# Caenorhabditis elegans Dual specificity mitogen-activated protein kinase kinase sek-1 (sek-1) [G5EDF7]

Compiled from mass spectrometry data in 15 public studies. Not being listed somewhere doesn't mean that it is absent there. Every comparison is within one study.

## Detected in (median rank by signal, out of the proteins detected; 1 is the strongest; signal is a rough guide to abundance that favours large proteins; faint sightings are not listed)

* young adult [no. 2500 of 5200 (2 studies, 2400 to 2600)]
* whole organism [no. 2500 of 4900 (2 studies, 2100 to 2900)]
* dauer larva [no. 2200 of 3100 (1 study)]
* whole animal [no. 2900 of 5000 (3 studies, 2500 to 4000)]
* L4 larva [no. 3100 of 6000 (1 study)]
* whole body [no. 3100 of 5200 (5 studies, 2600 to 3500)]

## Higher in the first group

* day 6 vs day 0, wild type [insoluble protein aggregates from Caenorhabditis elegans]: 2-fold (n=3)
* added Sip1 vs no added chaperone [insoluble fraction of lysate from non-synchronized hsp-17 deletion Caenorhabditis elegans heated at 37 °C]: 2.1-fold (n=4)
* adult day 12 vs adult day 2, both control RNAi [whole adult Caenorhabditis elegans worms fed E. coli HT115]: 1.6-fold (n=5)

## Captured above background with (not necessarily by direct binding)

* Sip1 pull-down vs pre-immune serum control, at 20 °C [antiserum co-immunoprecipitations from lysate of mixed-stage Caenorhabditis elegans worms]: quantified only in Sip1 20 °C (n=3)
* Hsp16.2 pull-down vs pre-immune serum control, at 20 °C [antiserum co-immunoprecipitations from lysate of mixed-stage Caenorhabditis elegans worms]: quantified only in Hsp16.2 20 °C (n=3)